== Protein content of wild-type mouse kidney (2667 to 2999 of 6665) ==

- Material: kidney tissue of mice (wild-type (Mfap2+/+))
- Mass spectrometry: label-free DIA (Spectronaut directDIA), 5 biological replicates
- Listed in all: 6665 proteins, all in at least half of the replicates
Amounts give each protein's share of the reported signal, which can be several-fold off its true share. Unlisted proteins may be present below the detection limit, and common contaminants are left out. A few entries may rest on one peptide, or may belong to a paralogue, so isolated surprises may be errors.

- Rmnd1 – Required for meiotic nuclear division protein 1 homolog: 47 ppm
- Ankle2 – Ankyrin repeat and LEM domain-containing protein 2: 47 ppm
- Tiprl – TIP41-like protein: 47 ppm
- Naa20 – N-alpha-acetyltransferase 20: 47 ppm
- Ppp3ca – Protein phosphatase 3 catalytic subunit alpha: 47 ppm
- Aurkaip1 – Small ribosomal subunit protein mS38: 47 ppm
- Nmt1 – Glycylpeptide N-tetradecanoyltransferase 1: 47 ppm
- F9 – Coagulation factor IX: 47 ppm
- Kif21a – Kinesin-like protein KIF21A: 47 ppm
- Larp7 – La-related protein 7: 46 ppm
- Retn – Resistin: 46 ppm
- Entpd1 – Ectonucleoside triphosphate diphosphohydrolase 1: 46 ppm
- Sirt3 – NAD-dependent protein deacetylase sirtuin-3: 46 ppm
- Naprt – Nicotinate phosphoribosyltransferase: 46 ppm
- Sema4d – Semaphorin-4D: 46 ppm
- Ssr2 – Translocon-associated protein subunit beta: 46 ppm
- Akap1 – A-kinase anchor protein 1, mitochondrial: 46 ppm
- Myo10 – Unconventional myosin-X: 46 ppm
- Ptk7 – Inactive tyrosine-protein kinase 7: 46 ppm
- Ap3d1 – AP-3 complex subunit delta-1: 46 ppm
- Dtnb – Dystrobrevin beta: 46 ppm
- Kpna6 – Importin subunit alpha-7: 46 ppm
- Map2k2 – Dual specificity mitogen-activated protein kinase kinase 2: 46 ppm
- Blvrb – Flavin reductase (NADPH): 46 ppm
- Snrpe – Small nuclear ribonucleoprotein E: 46 ppm
- Ormdl3/Ormdl2 – ORM1-like protein 3: 46 ppm
- Septin6 – Septin-6: 46 ppm
- Arhgef7 – Rho guanine nucleotide exchange factor 7: 46 ppm
- Psme4 – Proteasome activator complex subunit 4: 46 ppm
- Osgep – tRNA N6-adenosine threonylcarbamoyltransferase: 46 ppm
- Slc27a1 – Long-chain fatty acid transport protein 1: 46 ppm
- Mta2 – Metastasis-associated protein MTA2: 46 ppm
- Rab11fip3 – Rab11 family-interacting protein 3: 46 ppm
- Nmt2 – Glycylpeptide N-tetradecanoyltransferase 2: 46 ppm
- Lzic – Protein LZIC: 46 ppm
- Tcn2 – Transcobalamin-2: 46 ppm
- Selenos – Selenoprotein S: 46 ppm
- Pard6b – Partitioning defective 6 homolog beta: 46 ppm
- Vps36 – Vacuolar protein-sorting-associated protein 36: 46 ppm
- Rabl6 – Rab-like protein 6: 46 ppm
- Gchfr – GTP cyclohydrolase 1 feedback regulatory protein: 46 ppm
- Bzw2 – eIF5-mimic protein 1: 46 ppm
- Sphk2 – Sphingosine kinase 2: 46 ppm
- Wdr24 – GATOR2 complex protein WDR24: 45 ppm
- Snx19 – Sorting nexin-19: 45 ppm
- Tmem175 – Endosomal/lysosomal proton channel TMEM175: 45 ppm
- Grin2a – Glutamate receptor ionotropic, NMDA 2A: 45 ppm
- Chpt1 – Cholinephosphotransferase 1: 45 ppm
- Akr1b7 – Aldo-keto reductase family 1 member B7: 45 ppm
- Mpc1 – Mitochondrial pyruvate carrier 1: 45 ppm
- Col6a2 – Collagen alpha-2(VI) chain: 45 ppm
- Nmrk1 – Nicotinamide riboside kinase 1: 45 ppm
- Ifi204 – Interferon-activable protein 204: 45 ppm
- Exoc8 – Exocyst complex component 8: 45 ppm
- Isca2 – Iron-sulfur cluster assembly 2 homolog, mitochondrial: 45 ppm
- Crip1 – Cysteine-rich protein 1: 45 ppm, seen in 4 of 5
- Adi1 – Acireductone dioxygenase: 45 ppm
- Asrgl1 – Isoaspartyl peptidase/L-asparaginase: 45 ppm
- Acot7 – Cytosolic acyl coenzyme A thioester hydrolase: 45 ppm
- Dazap1 – DAZ-associated protein 1: 45 ppm
- Crip2 – Cysteine-rich protein 2: 45 ppm
- Phactr4 – Phosphatase and actin regulator 4: 45 ppm
- Naa50 – N-alpha-acetyltransferase 50: 45 ppm
- Cyp2d26 – Cytochrome P450 2D26: 45 ppm
- Sts – Steryl-sulfatase: 45 ppm
- Kpna4 – Importin subunit alpha-3: 45 ppm
- Dhx30 – ATP-dependent RNA helicase DHX30: 45 ppm
- Vasp – Vasodilator-stimulated phosphoprotein: 45 ppm
- Rai14 – Ankycorbin: 45 ppm
- Pygl – Glycogen phosphorylase, liver form: 45 ppm
- Zpr1 – Zinc finger protein ZPR1: 45 ppm
- Hook1 – Protein Hook homolog 1: 45 ppm
- Manba – Beta-mannosidase: 45 ppm
- Ctsc – Dipeptidyl peptidase 1: 45 ppm
- Sorbs3 – Vinexin: 45 ppm
- Pex16 – Peroxisomal membrane protein PEX16: 45 ppm
- Ggact – Gamma-glutamylaminecyclotransferase: 45 ppm
- Ecm1 – Extracellular matrix protein 1: 45 ppm
- Abcf3 – ATP-binding cassette sub-family F member 3: 45 ppm
- Ppme1 – Protein phosphatase methylesterase 1: 45 ppm
- Ddx39a – ATP-dependent RNA helicase DDX39A: 45 ppm
- Sdhaf1 – Succinate dehydrogenase assembly factor 1, mitochondrial: 45 ppm
- Chchd1 – Small ribosomal subunit protein mS37: 45 ppm
- Exosc4 – Exosome complex component RRP41: 45 ppm
- Pdgfc – Platelet-derived growth factor C: 45 ppm
- Klkb1 – Plasma kallikrein: 45 ppm
- Mrpl55 – Large ribosomal subunit protein mL55: 45 ppm
- Nes – Nestin: 45 ppm
- Tbc1d10a – TBC1 domain family member 10A: 45 ppm
- Rabac1 – Prenylated Rab acceptor protein 1: 45 ppm
- Lamtor5 – Ragulator complex protein LAMTOR5: 44 ppm
- S100a6 – Protein S100-A6: 44 ppm
- Tspan9 – Tetraspanin-9: 44 ppm
- Trappc3 – Trafficking protein particle complex subunit 3: 44 ppm
- Scoc – Short coiled-coil protein: 44 ppm
- Hdhd2 – Haloacid dehalogenase-like hydrolase domain-containing protein 2: 44 ppm
- Eif2b4 – Translation initiation factor eIF2B subunit delta: 44 ppm
- Ppih – Peptidyl-prolyl cis-trans isomerase H: 44 ppm
- Slc35a3 – UDP-N-acetylglucosamine transporter: 44 ppm
- Nadsyn1 – Glutamine-dependent NAD(+) synthetase: 44 ppm
- Slc25a15 – Mitochondrial ornithine transporter 1: 44 ppm
- Dynll2 – Dynein light chain 2, cytoplasmic: 44 ppm
- Bltp3b – Bridge-like lipid transfer protein family member 3B: 44 ppm
- Glyctk – Glycerate kinase: 44 ppm
- Rbms1 – RNA-binding motif, single-stranded-interacting protein 1: 44 ppm
- Lmf1 – Lipase maturation factor 1: 44 ppm
- Nrdc – Nardilysin: 44 ppm
- Tspan14 – Tetraspanin-14: 44 ppm
- Mpp7 – MAGUK p55 subfamily member 7: 44 ppm
- Khnyn – Protein KHNYN: 44 ppm
- Mrpl38 – Large ribosomal subunit protein mL38: 44 ppm
- Hexa – Beta-hexosaminidase subunit alpha: 44 ppm
- Strn3 – Striatin-3: 44 ppm
- Commd7 – COMM domain-containing protein 7: 44 ppm
- Slc30a5 – Proton-coupled zinc antiporter SLC30A5: 44 ppm
- Ube2o – (E3-independent) E2 ubiquitin-conjugating enzyme UBE2O: 44 ppm
- Dnajb1 – DnaJ homolog subfamily B member 1: 44 ppm
- Usp4 – Ubiquitin carboxyl-terminal hydrolase 4: 44 ppm
- Slc5a9 – Sodium/glucose cotransporter 4: 44 ppm
- Emc7 – Endoplasmic reticulum membrane protein complex subunit 7: 44 ppm
- Fam210a – Protein FAM210A: 43 ppm
- Srp14 – Signal recognition particle 14 kDa protein: 43 ppm
- Gtf2f1 – General transcription factor IIF subunit 1: 43 ppm
- Rabep2 – Rab GTPase-binding effector protein 2: 43 ppm
- Man2b1 – Lysosomal alpha-mannosidase: 43 ppm
- Kiaa0319l – Dyslexia-associated protein KIAA0319-like protein: 43 ppm
- Hypk – Huntingtin-interacting protein K: 43 ppm
- Prpf4 – U4/U6 small nuclear ribonucleoprotein Prp4: 43 ppm
- Fbln1 – Fibulin-1: 43 ppm
- Efhd1 – EF-hand domain-containing protein D1: 43 ppm
- Bcs1l – Mitochondrial chaperone BCS1: 43 ppm
- Uba3 – NEDD8-activating enzyme E1 catalytic subunit: 43 ppm
- Mrpl46 – Large ribosomal subunit protein mL46: 43 ppm
- Ubfd1 – Ubiquitin domain-containing protein UBFD1: 43 ppm
- Commd9 – COMM domain-containing protein 9: 43 ppm
- Cd82 – CD82 antigen: 43 ppm
- Ghitm – Growth hormone-inducible transmembrane protein: 43 ppm
- Bag3 – BAG family molecular chaperone regulator 3: 43 ppm
- Csnk2b – Casein kinase II subunit beta: 43 ppm
- Rad23a – UV excision repair protein RAD23 homolog A: 43 ppm
- Btd – Biotinidase: 43 ppm
- Dr1 – Protein Dr1: 43 ppm
- Ipo4 – Importin-4: 43 ppm
- Snap29 – Synaptosomal-associated protein 29: 43 ppm
- Tbc1d15 – TBC1 domain family member 15: 43 ppm
- Prkaa2 – 5'-AMP-activated protein kinase catalytic subunit alpha-2: 43 ppm
- Osbpl9 – Oxysterol-binding protein-related protein 9: 43 ppm
- Psma2 – Proteasome subunit alpha type-2: 43 ppm
- Cdhr2 – Cadherin-related family member 2: 43 ppm
- Ppp4r2 – Serine/threonine-protein phosphatase 4 regulatory subunit 2: 43 ppm
- Appl1 – DCC-interacting protein 13-alpha: 43 ppm
- Nudt3 – Diphosphoinositol polyphosphate phosphohydrolase 1: 43 ppm
- Basp1 – Brain acid soluble protein 1: 43 ppm
- Ythdf3 – YTH domain-containing family protein 3: 43 ppm
- Endod1 – Endonuclease domain-containing 1 protein: 43 ppm
- Mrpl21 – Large ribosomal subunit protein bL21m: 43 ppm
- Ros1 – Proto-oncogene tyrosine-protein kinase ROS: 43 ppm, seen in 4 of 5
- Slc12a9 – Solute carrier family 12 member 9: 43 ppm
- Mrpl15 – Large ribosomal subunit protein uL15m: 43 ppm
- Slc12a2 – Solute carrier family 12 member 2: 43 ppm
- Mrps6 – Small ribosomal subunit protein bS6m: 43 ppm
- Pym1 – Partner of Y14 and mago: 43 ppm
- Gale – UDP-glucose 4-epimerase: 43 ppm
- Rbbp4 – Histone-binding protein RBBP4: 43 ppm
- Hsbp1 – Heat shock factor-binding protein 1: 42 ppm
- Dnajc8 – DnaJ homolog subfamily C member 8: 42 ppm
- Rab13 – Ras-related protein Rab-13: 42 ppm
- Plcg2 – 1-phosphatidylinositol 4,5-bisphosphate phosphodiesterase gamma-2: 42 ppm
- Sec13 – Protein SEC13 homolog: 42 ppm
- Faah – Fatty-acid amide hydrolase 1: 42 ppm
- Cyp2a4 – Cytochrome P450 2A4: 42 ppm
- Rpl24 – Large ribosomal subunit protein eL24: 42 ppm
- Chuk – Inhibitor of nuclear factor kappa-B kinase subunit alpha: 42 ppm
- Sec24a – Protein transport protein Sec24A: 42 ppm
- Eif3f – Eukaryotic translation initiation factor 3 subunit F: 42 ppm
- Lypla2 – Acyl-protein thioesterase 2: 42 ppm
- Kap – Kidney androgen-regulated protein: 42 ppm
- Srpk1 – SRSF protein kinase 1: 42 ppm
- Sat2 – Thialysine N-epsilon-acetyltransferase: 42 ppm, seen in 3 of 5
- Ubxn7 – UBX domain-containing protein 7: 42 ppm
- Spg7 – Mitochondrial inner membrane m-AAA protease component paraplegin: 42 ppm
- Stat1 – Signal transducer and activator of transcription 1: 42 ppm
- Mrps15 – Small ribosomal subunit protein uS15m: 42 ppm
- Ptgds – Prostaglandin-H2 D-isomerase: 42 ppm
- Rab3a – Ras-related protein Rab-3A: 42 ppm
- Eva1a – Protein eva-1 homolog A: 42 ppm, seen in 4 of 5
- Nubp2 – Cytosolic Fe-S cluster assembly factor NUBP2: 42 ppm
- Fars2 – Phenylalanine--tRNA ligase, mitochondrial: 42 ppm
- Fn3krp – Ketosamine-3-kinase: 42 ppm
- Fcho2 – F-BAR domain only protein 2: 42 ppm
- Pdpr – Pyruvate dehydrogenase phosphatase regulatory subunit, mitochondrial: 42 ppm
- Uba5 – Ubiquitin-like modifier-activating enzyme 5: 42 ppm
- Aldh1a3 – Retinaldehyde dehydrogenase 3: 42 ppm
- Pea15 – Astrocytic phosphoprotein PEA-15: 42 ppm
- Sco1 – Protein SCO1 homolog, mitochondrial: 42 ppm
- Cav1 – Caveolin-1: 42 ppm
- Vps13c – Intermembrane lipid transfer protein VPS13C: 42 ppm
- Ist1 – IST1 homolog: 41 ppm
- Cyth1 – Cytohesin-1: 41 ppm
- Ppp1r1a – Protein phosphatase 1 regulatory subunit 1A: 41 ppm
- Arpin – Arpin: 41 ppm
- Esyt1 – Extended synaptotagmin-1: 41 ppm
- Plpp1 – Phospholipid phosphatase 1: 41 ppm
- Mark3 – MAP/microtubule affinity-regulating kinase 3: 41 ppm
- Ankrd40 – Ankyrin repeat domain-containing protein 40: 41 ppm
- Sec62 – Translocation protein SEC62: 41 ppm
- Rigi – Antiviral innate immune response receptor RIG-I: 41 ppm
- Ppp6r1 – Serine/threonine-protein phosphatase 6 regulatory subunit 1: 41 ppm
- Tomm22 – Mitochondrial import receptor subunit TOM22 homolog: 41 ppm
- Plin1 – Perilipin-1: 41 ppm
- Wdfy3 – WD repeat and FYVE domain-containing protein 3: 41 ppm
- Slc9a1 – Sodium/hydrogen exchanger 1: 41 ppm
- Ugt1a6 – UDP-glucuronosyltransferase 1A6: 41 ppm
- Mcu – Calcium uniporter protein, mitochondrial: 41 ppm
- Mtx2 – Metaxin-2: 41 ppm
- Nacc1 – Nucleus accumbens-associated protein 1: 41 ppm
- Pip5k1a – Phosphatidylinositol 4-phosphate 5-kinase type-1 alpha: 41 ppm
- Mrpl3 – Large ribosomal subunit protein uL3m: 41 ppm
- Itpr2 – Inositol 1,4,5-trisphosphate-gated calcium channel ITPR2: 41 ppm
- Tmlhe – Trimethyllysine dioxygenase, mitochondrial: 41 ppm
- Alg13 – UDP-N-acetylglucosamine transferase subunit ALG13: 41 ppm
- Sorl1 – Sortilin-related receptor: 41 ppm
- Uchl1 – Ubiquitin carboxyl-terminal hydrolase isozyme L1: 41 ppm
- Sh2d4a – SH2 domain-containing protein 4A: 41 ppm
- Pkp4 – Plakophilin-4: 41 ppm
- Dguok – Deoxyguanosine kinase, mitochondrial: 41 ppm
- Ccar1 – Cell division cycle and apoptosis regulator protein 1: 41 ppm
- Golph3 – Golgi phosphoprotein 3: 41 ppm
- Cdkn2aip – CDKN2A-interacting protein: 41 ppm
- Cldn4 – Claudin-4: 41 ppm
- Scgb1a1 – Uteroglobin: 41 ppm
- Dock6 – Dedicator of cytokinesis protein 6: 41 ppm
- Bpgm – Bisphosphoglycerate mutase: 41 ppm
- Q5EBG8 – Uncharacterized protein C1orf50 homolog: 41 ppm
- C8b – Complement component C8 beta chain: 41 ppm
- Slc29a1 – Equilibrative nucleoside transporter 1: 41 ppm
- Cd151 – CD151 antigen: 41 ppm
- Gramd1b – Protein Aster-B: 41 ppm
- Lgals3bp – Galectin-3-binding protein: 41 ppm
- Sprtn – DNA-dependent metalloprotease SPRTN: 41 ppm, seen in 4 of 5
- Farp1 – FERM, ARHGEF and pleckstrin domain-containing protein 1: 41 ppm
- Vcam1 – Vascular cell adhesion protein 1: 40 ppm
- Ciao2b – Cytosolic iron-sulfur assembly component 2B: 40 ppm
- Eng – Endoglin: 40 ppm
- Prkacb – cAMP-dependent protein kinase catalytic subunit beta: 40 ppm
- Svip – Small VCP/p97-interacting protein: 40 ppm
- Exosc6 – Exosome complex component MTR3: 40 ppm
- Fcsk – L-fucose kinase: 40 ppm
- Rcc2 – Protein RCC2: 40 ppm
- Prrc2c – Protein PRRC2C: 40 ppm
- Surf4 – Surfeit locus protein 4: 40 ppm
- Lrrc47 – Leucine-rich repeat-containing protein 47: 40 ppm
- Apba3 – Amyloid-beta A4 precursor protein-binding family A member 3: 40 ppm, seen in 4 of 5
- Ngp – Neutrophilic granule protein: 40 ppm
- Orm1 – Alpha-1-acid glycoprotein 1: 40 ppm
- Srsf4 – Serine/arginine-rich splicing factor 4: 40 ppm
- Pik3r4 – Phosphoinositide 3-kinase regulatory subunit 4: 40 ppm
- Gna13 – Guanine nucleotide-binding protein subunit alpha-13: 40 ppm
- Tmco1 – Calcium load-activated calcium channel: 40 ppm
- Aup1 – Lipid droplet-regulating VLDL assembly factor AUP1: 40 ppm
- Rbp1 – Retinol-binding protein 1: 40 ppm
- Nt5c2 – Cytosolic purine 5'-nucleotidase: 40 ppm
- Tmed4 – Transmembrane emp24 domain-containing protein 4: 40 ppm
- Smc3 – Structural maintenance of chromosomes protein 3: 40 ppm
- Ufl1 – E3 UFM1-protein ligase 1: 40 ppm
- Strbp – Spermatid perinuclear RNA-binding protein: 40 ppm
- Slc43a2 – Large neutral amino acids transporter small subunit 4: 40 ppm
- Rbbp7 – Histone-binding protein RBBP7: 40 ppm
- Anxa9 – Annexin A9: 40 ppm
- Mrps18a – Large ribosomal subunit protein mL66: 40 ppm
- Iscu – Iron-sulfur cluster assembly enzyme ISCU: 40 ppm
- Inhca – Inhibitor of carbonic anhydrase: 40 ppm
- Mmrn2 – Multimerin-2: 40 ppm
- Magt1 – Dolichyl-diphosphooligosaccharide--protein glycosyltransferase subunit MAGT1: 40 ppm
- Cracr2b – EF-hand calcium-binding domain-containing protein 4A: 40 ppm
- Trip10 – Cdc42-interacting protein 4: 40 ppm
- Dpyd – Dihydropyrimidine dehydrogenase [NADP(+)]: 40 ppm
- Arhgef1 – Rho guanine nucleotide exchange factor 1: 40 ppm
- Gvin1 – Interferon-induced very large GTPase 1: 40 ppm
- Rpe – Ribulose-phosphate 3-epimerase: 40 ppm
- Cox7a1 – Cytochrome c oxidase subunit 7A1, mitochondrial: 40 ppm
- Tbc1d17 – TBC1 domain family member 17: 40 ppm
- Slc5a3 – Sodium/myo-inositol cotransporter: 39 ppm
- Igf2r – Cation-independent mannose-6-phosphate receptor: 39 ppm
- Gnpat – Dihydroxyacetone phosphate acyltransferase: 39 ppm
- Tnpo2 – Transportin-2: 39 ppm
- Cpsf3 – Cleavage and polyadenylation specificity factor subunit 3: 39 ppm
- Col1a1 – Collagen alpha-1(I) chain: 39 ppm
- Lamp1 – Lysosome-associated membrane glycoprotein 1: 39 ppm
- Hccs – Holocytochrome c-type synthase: 39 ppm
- Lims1 – LIM and senescent cell antigen-like-containing domain protein 1: 39 ppm
- Ppm1g – Protein phosphatase 1G: 39 ppm
- Fxr1 – RNA-binding protein FXR1: 39 ppm
- Adck5 – Uncharacterized aarF domain-containing protein kinase 5: 39 ppm
- Tmem38b – Trimeric intracellular cation channel type B: 39 ppm
- Kif1c – Kinesin-like protein KIF1C: 39 ppm
- Fdx2 – Ferredoxin-2, mitochondrial: 39 ppm
- Nek9 – Serine/threonine-protein kinase Nek9: 39 ppm
- Col6a1 – Collagen alpha-1(VI) chain: 39 ppm
- Ipo9 – Importin-9: 39 ppm
- Fkbpl – FK506-binding protein-like: 39 ppm
- Elovl7 – Very long chain fatty acid elongase 7: 39 ppm
- Mapk9 – Mitogen-activated protein kinase 9: 39 ppm
- Psmb4 – Proteasome subunit beta type-4: 39 ppm
- Cul4a – Cullin-4A: 39 ppm
- Rhobtb2 – Rho-related BTB domain-containing protein 2: 39 ppm
- Lrch1 – Leucine-rich repeat and calponin homology domain-containing protein 1: 39 ppm
- Endog – Endonuclease G, mitochondrial: 39 ppm
- Elmo3 – Engulfment and cell motility protein 3: 39 ppm
- Sdhd – Succinate dehydrogenase [ubiquinone] cytochrome b small subunit, mitochondrial: 39 ppm
- Ddx3y – ATP-dependent RNA helicase DDX3Y: 39 ppm
- Plet1 – Placenta-expressed transcript 1 protein: 39 ppm
- Gnai1 – Guanine nucleotide-binding protein G(i) subunit alpha-1: 39 ppm
- Akap13 – A-kinase anchor protein 13: 39 ppm
- Zbtb8os – Protein archease: 39 ppm
- Mrpl44 – Large ribosomal subunit protein mL44: 39 ppm
- Mrpl50 – Large ribosomal subunit protein mL50: 39 ppm
- Pik3c3 – Phosphatidylinositol 3-kinase catalytic subunit type 3: 39 ppm
- Pecam1 – Platelet endothelial cell adhesion molecule: 39 ppm
- Erbin – Erbin: 39 ppm
- Ppip5k2 – Inositol hexakisphosphate and diphosphoinositol-pentakisphosphate kinase 2: 39 ppm
- Ilf3 – Interleukin enhancer-binding factor 3: 39 ppm
- Rab35 – Ras-related protein Rab-35: 38 ppm
- Rad18 – E3 ubiquitin-protein ligase RAD18: 38 ppm
- Ube2d1 – Ubiquitin-conjugating enzyme E2 D1: 38 ppm
- Trim47 – E3 ubiquitin-protein ligase TRIM47: 38 ppm
- Mprip – Myosin phosphatase Rho-interacting protein: 38 ppm
- Supt4h1a – Transcription elongation factor SPT4-A: 38 ppm
- C4bpa – C4b-binding protein: 38 ppm
- Fam98b – Protein FAM98B: 38 ppm
- G3bp2 – Ras GTPase-activating protein-binding protein 2: 38 ppm
- Slc39a7 – Zinc transporter SLC39A7: 38 ppm
- Ccdc9 – Coiled-coil domain-containing protein 9: 38 ppm